Title: SH3D19 (SH3 domain containing 19) in Sus scrofa

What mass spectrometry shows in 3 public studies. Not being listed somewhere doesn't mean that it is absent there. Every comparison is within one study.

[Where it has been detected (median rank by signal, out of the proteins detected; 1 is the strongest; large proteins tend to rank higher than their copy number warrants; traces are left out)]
* anterior pituitary cells  #3000 of 6400 (1 study)
* granulosa cells  #2800 of 4300 (1 study)
* lung  #3600 of 6100 (1 study)